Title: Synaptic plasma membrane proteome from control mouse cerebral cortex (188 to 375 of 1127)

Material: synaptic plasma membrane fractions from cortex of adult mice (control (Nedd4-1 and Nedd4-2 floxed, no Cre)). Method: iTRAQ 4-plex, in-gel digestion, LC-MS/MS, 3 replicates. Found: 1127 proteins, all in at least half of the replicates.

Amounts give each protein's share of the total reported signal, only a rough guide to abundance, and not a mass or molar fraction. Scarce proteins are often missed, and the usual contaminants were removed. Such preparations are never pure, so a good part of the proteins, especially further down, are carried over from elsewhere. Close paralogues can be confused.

188. Cytochrome c oxidase subunit 5B, mitochondrial (Cox5b); 1400 ppm, usual location: mitochondrion
189. Cytochrome c oxidase subunit 2 (Mtco2); 1400 ppm, usual location: mitochondrion
190. CDGSH iron-sulfur domain-containing protein 1 (Cisd1); 1400 ppm, usual location: mitochondrion
191. Neuronal membrane glycoprotein M6-b (Gpm6b); 1300 ppm, usual location: membrane and cell membrane
192. S-adenosylhomocysteine hydrolase-like protein 1 (Ahcyl1); 1300 ppm, usual location: endoplasmic reticulum and cytoplasm
193. cAMP-dependent protein kinase type II-beta regulatory subunit (Prkar2b); 1300 ppm, usual location: cytoplasm and cell membrane
194. Creatine kinase U-type, mitochondrial (Ckmt1); 1300 ppm, usual location: mitochondrion
195. Disks large homolog 2 (Dlg2); 1300 ppm, usual location: cell membrane and postsynaptic density
196. Glutamate receptor ionotropic, NMDA 1 (Grin1); 1300 ppm, usual location: cell membrane and postsynaptic cell membrane
197. MAGUK p55 subfamily member 2 (Mpp2); 1300 ppm, usual location: cell projection and dendrite
198. Paralemmin-1 (Palm); 1300 ppm, usual location: cell membrane and cell projection
199. Beta-soluble NSF attachment protein (Napb); 1300 ppm, usual location: membrane
200. Microtubule-associated protein 1B (Map1b); 1300 ppm, usual location: cytoplasm and cytoskeleton
201. Vesicle-associated membrane protein 2 (Vamp2); 1300 ppm, usual location: cytoplasmic vesicle and secretory vesicle
202. Cytochrome b-c1 complex subunit 8 (Uqcrq); 1300 ppm, usual location: mitochondrion
203. ATP-dependent 6-phosphofructokinase, muscle type (Pfkm); 1300 ppm, usual location: cytoplasm and cell projection
204. Long-chain-fatty-acid--CoA ligase 6 (Acsl6); 1300 ppm, usual location: mitochondrion and peroxisome
205. Leucine-rich glioma-inactivated protein 1 (Lgi1); 1300 ppm, usual location: secreted and synapse
206. Annexin A6 (Anxa6); 1300 ppm, usual location: cytoplasm and melanosome
207. IQ motif and SEC7 domain-containing protein 2 (Iqsec2); 1300 ppm, usual location: cytoplasm
208. Succinate dehydrogenase [ubiquinone] iron-sulfur subunit, mitochondrial (Sdhb); 1300 ppm, usual location: mitochondrion
209. Trifunctional enzyme subunit alpha, mitochondrial (Hadha); 1200 ppm, usual location: mitochondrion
210. Cytochrome c oxidase subunit 6B1 (Cox6b1); 1200 ppm, usual location: mitochondrion
211. NADH dehydrogenase [ubiquinone] 1 alpha subcomplex subunit 9, mitochondrial (Ndufa9); 1200 ppm, usual location: mitochondrion
212. Peroxiredoxin-5, mitochondrial (Prdx5); 1200 ppm, usual location: mitochondrion and cytoplasm
213. Mitochondrial proton/calcium exchanger protein (Letm1); 1200 ppm, usual location: mitochondrion
214. Prolow-density lipoprotein receptor-related protein 1 (Lrp1); 1200 ppm, usual location: cell membrane and membrane
215. Sodium channel protein type 2 subunit alpha (Scn2a); 1200 ppm, usual location: cell membrane
216. NADH dehydrogenase [ubiquinone] iron-sulfur protein 4, mitochondrial (Ndufs4); 1200 ppm, usual location: mitochondrion
217. Protein kinase C gamma type (Prkcg); 1200 ppm, usual location: cytoplasm and perinuclear region
218. Cytoplasmic FMR1-interacting protein 2 (Cyfip2); 1200 ppm, usual location: cytoplasm and nucleus
219. CaM kinase-like vesicle-associated protein (Camkv); 1200 ppm, usual location: cell membrane and cytoplasmic vesicle membrane
220. 14-3-3 protein zeta/delta (Ywhaz); 1200 ppm, usual location: cytoplasm and melanosome
221. Microtubule-associated protein tau (Mapt); 1200 ppm, usual location: cytoplasm and cytosol
222. ATP synthase F(0) complex subunit e, mitochondrial (Atp5me); 1200 ppm, usual location: mitochondrion
223. Cofilin-1 (Cfl1); 1200 ppm, usual location: nucleus and cytoplasm
224. Ras-related protein Rab-14 (Rab14); 1200 ppm, usual location: recycling endosome and early endosome membrane
225. Nck-associated protein 1 (Nckap1); 1200 ppm, usual location: cell membrane and cell projection
226. Vesicular glutamate transporter 1 (Slc17a7); 1200 ppm, usual location: cytoplasmic vesicle and secretory vesicle
227. Pyruvate dehydrogenase E1 component subunit alpha, somatic form, mitochondrial (Pdha1); 1200 ppm, usual location: mitochondrion
228. 14-3-3 protein epsilon (Ywhae); 1200 ppm, usual location: nucleus and cytoplasm
229. V-type proton ATPase subunit E 1 (Atp6v1e1); 1200 ppm, usual location: apical cell membrane and cytoplasmic vesicle
230. NADH dehydrogenase [ubiquinone] 1 alpha subcomplex subunit 2 (Ndufa2); 1200 ppm, usual location: mitochondrion
231. Desmoplakin (Dsp); 1200 ppm, usual location: cell junction and desmosome
232. ATPase family AAA domain-containing protein 3A (Atad3a); 1100 ppm, usual location: mitochondrion
233. Calcium-transporting ATPase (Atp2b3); 1100 ppm
234. NADH dehydrogenase [ubiquinone] iron-sulfur protein 3, mitochondrial (Ndufs3); 1100 ppm, usual location: mitochondrion
235. Tyrosine-protein phosphatase non-receptor type substrate 1 (Sirpa); 1100 ppm, usual location: membrane
236. Calnexin (Canx); 1100 ppm, usual location: endoplasmic reticulum and mitochondrion
237. Cell cycle exit and neuronal differentiation protein 1 (Cend1); 1100 ppm, usual location: membrane
238. Endoplasmin (Hsp90b1); 1100 ppm, usual location: endoplasmic reticulum and sarcoplasmic reticulum lumen
239. Spectrin beta chain, erythrocytic (Sptb); 1100 ppm, usual location: cytoplasm and cytoskeleton
240. Thy-1 membrane glycoprotein (Thy1); 1100 ppm, usual location: cell membrane
241. Trifunctional enzyme subunit beta, mitochondrial (Hadhb); 1100 ppm, usual location: mitochondrion and endoplasmic reticulum
242. Dihydrolipoyllysine-residue succinyltransferase component of 2-oxoglutarate dehydrogenase complex, mitochondrial (Dlst); 1100 ppm, usual location: mitochondrion and nucleus
243. Glutamine amidotransferase-like class 1 domain-containing protein 3, mitochondrial (Gatd3); 1100 ppm, usual location: mitochondrion
244. NADH dehydrogenase [ubiquinone] 1 alpha subcomplex subunit 6 (Ndufa6); 1100 ppm, usual location: mitochondrion
245. Cytochrome c oxidase subunit 6C (Cox6c); 1100 ppm, usual location: mitochondrion
246. Amine oxidase [flavin-containing] A (Maoa); 1100 ppm, usual location: mitochondrion
247. Mitochondrial pyruvate carrier 2 (Mpc2); 1100 ppm, usual location: mitochondrion
248. NADH dehydrogenase [ubiquinone] 1 beta subcomplex subunit 10 (Ndufb10); 1100 ppm, usual location: mitochondrion
249. Cytochrome c1, heme protein, mitochondrial (Cyc1); 1100 ppm, usual location: mitochondrion
250. Ras-related protein Rab-5A (Rab5a); 1100 ppm, usual location: cell membrane and early endosome membrane
251. NADH dehydrogenase [ubiquinone] 1 alpha subcomplex subunit 12 (Ndufa12); 1100 ppm, usual location: mitochondrion
252. Glutathione S-transferase Mu 5 (Gstm5); 1100 ppm, usual location: cytoplasm
253. Contactin-associated protein-like 2 (Cntnap2); 1000 ppm, usual location: membrane and cell projection
254. Inactive dipeptidyl peptidase 10 (Dpp10); 1000 ppm, usual location: cell membrane
255. NADH dehydrogenase [ubiquinone] 1 alpha subcomplex subunit 13 (Ndufa13); 1000 ppm, usual location: mitochondrion and nucleus
256. Glucose-6-phosphate isomerase (Gpi); 1000 ppm, usual location: cytoplasm and secreted
257. NADH dehydrogenase [ubiquinone] 1 beta subcomplex subunit 9 (Ndufb9); 1000 ppm, usual location: mitochondrion
258. Retinol dehydrogenase 11 (Rdh11); 1000 ppm, usual location: endoplasmic reticulum
259. GTP:AMP phosphotransferase AK3, mitochondrial (Ak3); 1000 ppm, usual location: mitochondrion
260. SH3 and multiple ankyrin repeat domains protein 1 (Shank1); 1000 ppm, usual location: cytoplasm and synapse
261. Sorting and assembly machinery component 50 homolog (Samm50); 1000 ppm, usual location: mitochondrion and cytoplasm
262. Protein lin-7 homolog A (Lin7a); 990 ppm, usual location: cell membrane and basolateral cell membrane
263. Rap guanine nucleotide exchange factor 2 (Rapgef2); 990 ppm, usual location: cytoplasm and perinuclear region
264. Enoyl-CoA hydratase, mitochondrial (Echs1); 990 ppm, usual location: mitochondrion
265. Ras-related protein Rab-10 (Rab10); 990 ppm, usual location: cytoplasmic vesicle membrane and Golgi
266. Tropomyosin 3, gamma (Tpm3); 990 ppm
267. Neuronal growth regulator 1 (Negr1); 970 ppm, usual location: cell membrane
268. Isocitrate dehydrogenase [NAD] subunit gamma 1, mitochondrial (Idh3g); 960 ppm, usual location: mitochondrion
269. Rho-related GTP-binding protein RhoB (Rhob); 950 ppm, usual location: late endosome membrane and cell membrane
270. Transforming protein RhoA (Rhoa); 950 ppm, usual location: cell membrane and cytoplasm
271. Tubulin beta-2A chain (Tubb2a); 940 ppm, usual location: cytoplasm and cytoskeleton
272. ADP-ribosylation factor 3 (Arf3/Arf1/Arf2); 930 ppm, usual location: Golgi and cytoplasm
273. Protein unc-13 homolog A (Unc13a); 930 ppm, usual location: cytoplasm and cell membrane
274. AP-2 complex subunit sigma (Ap2s1); 920 ppm, usual location: cell membrane and membrane
275. cGMP-dependent 3',5'-cyclic phosphodiesterase (Pde2a); 920 ppm, usual location: cytoplasm and mitochondrion
276. Isocitrate dehydrogenase [NADP], mitochondrial (Idh2); 920 ppm, usual location: mitochondrion
277. Guanine nucleotide-binding protein G(q) subunit alpha (Gnaq); 910 ppm, usual location: cell membrane and Golgi
278. Ryanodine receptor 2 (Ryr2); 900 ppm, usual location: sarcoplasmic reticulum membrane
279. Fructose-bisphosphate aldolase C (Aldoc); 900 ppm
280. Copine-6 (Cpne6); 900 ppm, usual location: cytoplasm and cell membrane
281. Transgelin-3 (Tagln3); 900 ppm
282. Lymphocyte antigen 6H (Ly6h); 900 ppm, usual location: cell membrane
283. Cytochrome c oxidase subunit 5A, mitochondrial (Cox5a); 900 ppm, usual location: mitochondrion
284. Glutamate receptor (Gria3); 890 ppm
285. Cell adhesion molecule 2 (Cadm2); 890 ppm, usual location: cell membrane and synapse
286. NADH dehydrogenase [ubiquinone] iron-sulfur protein 7, mitochondrial (Ndufs7); 890 ppm, usual location: mitochondrion
287. Neuron-specific calcium-binding protein hippocalcin (Hpca); 880 ppm, usual location: cytoplasm and cytosol
288. ATP synthase F(0) complex subunit C2, mitochondrial (Atp5mc2/Atp5mc3/Atp5mc1); 880 ppm, usual location: mitochondrion
289. V-type proton ATPase subunit G 2 (Atp6v1g2); 880 ppm, usual location: melanosome and cytoplasmic vesicle
290. Reticulon-3 (Rtn3); 880 ppm, usual location: endoplasmic reticulum and Golgi
291. Limbic system-associated membrane protein (Lsamp); 880 ppm, usual location: cell membrane
292. Beta-synuclein (Sncb); 870 ppm, usual location: cytoplasm
293. Leucine-rich PPR motif-containing protein, mitochondrial (Lrpprc); 870 ppm, usual location: mitochondrion and nucleus
294. Guanine nucleotide-binding protein G(z) subunit alpha (Gnaz); 870 ppm, usual location: membrane
295. SH3 and multiple ankyrin repeat domains protein 2 (Shank2); 870 ppm, usual location: apical cell membrane and cytoplasm
296. Myosin light polypeptide 6 (Myl6); 860 ppm
297. ATP synthase F(0) complex subunit g, mitochondrial (Atp5mg); 860 ppm, usual location: mitochondrion
298. 14-3-3 protein theta (Ywhaq); 850 ppm, usual location: cytoplasm
299. Opioid binding protein/cell adhesion molecule-like (Opcml); 850 ppm
300. NADH dehydrogenase [ubiquinone] iron-sulfur protein 8, mitochondrial (Ndufs8); 840 ppm, usual location: mitochondrion
301. Nucleoside diphosphate kinase B (Nme2/Nme1); 840 ppm, usual location: cytoplasm and cell projection
302. Glutamine synthetase (Glul); 840 ppm, usual location: cytoplasm and cytosol
303. Vesicular inhibitory amino acid transporter (Slc32a1); 830 ppm, usual location: cytoplasmic vesicle membrane and presynapse
304. Peroxiredoxin-1 (Prdx1); 830 ppm, usual location: cytoplasm
305. Creatine kinase B-type (Ckb); 830 ppm, usual location: cytoplasm and cytosol
306. NADH dehydrogenase [ubiquinone] 1 alpha subcomplex subunit 8 (Ndufa8); 820 ppm, usual location: mitochondrion
307. Mitochondrial carrier homolog 2 (Mtch2); 820 ppm, usual location: mitochondrion
308. Electron transfer flavoprotein subunit beta (Etfb); 820 ppm, usual location: mitochondrion
309. Transcription factor A, mitochondrial (Tfam); 820 ppm, usual location: mitochondrion and nucleus
310. NADH dehydrogenase [ubiquinone] 1 beta subcomplex subunit 7 (Ndufb7); 810 ppm, usual location: mitochondrion
311. Glial fibrillary acidic protein (Gfap); 810 ppm, usual location: cytoplasm
312. Reticulon-4 (Rtn4); 800 ppm, usual location: endoplasmic reticulum and cell membrane
313. GrpE protein homolog 1, mitochondrial (Grpel1); 800 ppm, usual location: mitochondrion
314. Phosphoglycerate kinase 1 (Pgk1); 800 ppm, usual location: cytoplasm and cytosol
315. Protein kinase C and casein kinase substrate in neurons protein 1 (Pacsin1); 800 ppm, usual location: cytoplasm and cell projection
316. Membrane-associated progesterone receptor component 1 (Pgrmc1); 800 ppm, usual location: microsome membrane and endoplasmic reticulum
317. Vesicle-associated membrane protein-associated protein A (Vapa); 790 ppm, usual location: endoplasmic reticulum and cell membrane
318. Acetyl-CoA acetyltransferase, mitochondrial (Acat1); 790 ppm, usual location: mitochondrion
319. Aldehyde dehydrogenase, mitochondrial (Aldh2); 780 ppm, usual location: mitochondrion
320. MICOS complex subunit Mic19 (Chchd3); 780 ppm, usual location: mitochondrion and cytoplasm
321. Succinate--CoA ligase [ADP/GDP-forming] subunit alpha, mitochondrial (Suclg1); 780 ppm, usual location: mitochondrion
322. Synaptogyrin-3 (Syngr3); 780 ppm, usual location: cytoplasmic vesicle and secretory vesicle
323. Protein kinase C beta type (Prkcb); 770 ppm, usual location: cytoplasm and nucleus
324. Calcium/calmodulin-dependent protein kinase type II subunit delta (Camk2d); 770 ppm, usual location: cell membrane and sarcolemma
325. ATP synthase peripheral stalk subunit F6, mitochondrial (Atp5pf); 770 ppm, usual location: mitochondrion
326. Band 4.1-like protein 1 (Epb41l1); 770 ppm, usual location: cytoplasm and cytoskeleton
327. Ras-related protein Ral-A (Rala); 770 ppm, usual location: cell membrane and cleavage furrow
328. Hemoglobin subunit alpha (Hba); 760 ppm
329. Ezrin (Ezr); 760 ppm, usual location: apical cell membrane and cell projection
330. F-actin-capping protein subunit alpha-2 (Capza2); 760 ppm
331. Phospholipid phosphatase 3 (Plpp3); 760 ppm, usual location: cell membrane and basolateral cell membrane
332. Clathrin light chain A (Clta); 760 ppm, usual location: cytoplasmic vesicle membrane and membrane
333. Methylglutaconyl-CoA hydratase, mitochondrial (Auh); 750 ppm, usual location: mitochondrion
334. MICOS complex subunit Mic25 (Chchd6); 750 ppm, usual location: mitochondrion
335. Contactin-associated protein 1 (Cntnap1); 750 ppm, usual location: membrane and cell junction
336. Septin-5 (Septin5); 750 ppm, usual location: cytoplasm and cytoskeleton
337. Gap junction alpha-1 protein (Gja1); 740 ppm, usual location: cell membrane and cell junction
338. Alpha-adducin (Add1); 730 ppm, usual location: cytoplasm and cytoskeleton
339. Actin-related protein 2/3 complex subunit 4 (Arpc4); 730 ppm, usual location: cytoplasm and cytoskeleton
340. Neurochondrin (Ncdn); 730 ppm, usual location: cytoplasm and cytosol
341. N(G),N(G)-dimethylarginine dimethylaminohydrolase 1 (Ddah1); 730 ppm
342. Band 4.1-like protein 2 (Epb41l2); 730 ppm, usual location: cytoplasm and cytoskeleton
343. Peroxiredoxin-like 2A (Prxl2a); 720 ppm, usual location: cytoplasm and secreted
344. Gamma-aminobutyric acid receptor subunit alpha-1 (Gabra1); 720 ppm, usual location: postsynaptic cell membrane and cell membrane
345. NADH dehydrogenase [ubiquinone] iron-sulfur protein 6, mitochondrial (Ndufs6); 720 ppm, usual location: mitochondrion
346. Proline-rich transmembrane protein 2 (Prrt2); 720 ppm, usual location: cell membrane and presynaptic cell membrane
347. Solute carrier family 2, facilitated glucose transporter member 3 (Slc2a3); 720 ppm, usual location: cell membrane and perikaryon
348. Cytochrome b5 type B (Cyb5b); 720 ppm, usual location: mitochondrion
349. Complement component 1 Q subcomponent-binding protein, mitochondrial (C1qbp); 720 ppm, usual location: mitochondrion and nucleus
350. ATPase inhibitor, mitochondrial (Atp5if1); 710 ppm, usual location: mitochondrion
351. Thiosulfate sulfurtransferase (Tst); 710 ppm, usual location: mitochondrion
352. 14-3-3 protein gamma (Ywhag); 700 ppm, usual location: cytoplasm and cytosol
353. NADH dehydrogenase [ubiquinone] 1 beta subcomplex subunit 4 (Ndufb4); 700 ppm, usual location: mitochondrion
354. Atlastin-1 (Atl1); 690 ppm, usual location: endoplasmic reticulum and Golgi
355. Pyruvate dehydrogenase protein X component, mitochondrial (Pdhx); 690 ppm, usual location: mitochondrion
356. Amphiphysin (Amph); 690 ppm, usual location: cytoplasmic vesicle and secretory vesicle
357. NADH dehydrogenase [ubiquinone] 1 subunit C2 (Ndufc2); 690 ppm, usual location: mitochondrion
358. V-type proton ATPase subunit H (Atp6v1h); 680 ppm, usual location: cytoplasmic vesicle and clathrin-coated vesicle membrane
359. Peptidyl-prolyl cis-trans isomerase F, mitochondrial (Ppif); 680 ppm, usual location: mitochondrion
360. NADH dehydrogenase [ubiquinone] flavoprotein 2, mitochondrial (Ndufv2); 680 ppm, usual location: mitochondrion
361. Ubiquitin carboxyl-terminal hydrolase isozyme L1 (Uchl1); 680 ppm, usual location: cytoplasm and endoplasmic reticulum
362. NADH dehydrogenase [ubiquinone] 1 alpha subcomplex subunit 3 (Ndufa3); 680 ppm, usual location: mitochondrion
363. Sideroflexin-1 (Sfxn1); 680 ppm, usual location: mitochondrion
364. Cell division control protein 42 homolog (Cdc42); 670 ppm, usual location: cell membrane and midbody
365. Lymphotoxin-alpha (Lta); 670 ppm, usual location: secreted and membrane
366. Receptor expression-enhancing protein 5 (Reep5); 660 ppm, usual location: endoplasmic reticulum and sarcoplasmic reticulum membrane
367. Dihydropyrimidinase-related protein 1 (Crmp1); 660 ppm, usual location: cytoplasm and cytoskeleton
368. Complex I assembly factor ACAD9, mitochondrial (Acad9); 660 ppm, usual location: mitochondrion
369. Cell adhesion molecule 1 (Cadm1); 650 ppm, usual location: cell membrane and synaptic cell membrane
370. Synaptogyrin-1 (Syngr1); 650 ppm, usual location: cytoplasmic vesicle and secretory vesicle
371. Elongation factor 1-gamma (Eef1g); 650 ppm
372. Ras-related protein Rap-2b (Rap2b); 650 ppm, usual location: recycling endosome membrane
373. Vesicle-associated membrane protein-associated protein B (Vapb); 650 ppm, usual location: endoplasmic reticulum
374. LYR motif-containing protein 4 (Lyrm4); 640 ppm, usual location: mitochondrion and nucleus
375. Neuronal-specific septin-3 (Septin3); 640 ppm, usual location: cytoplasm and cytoskeleton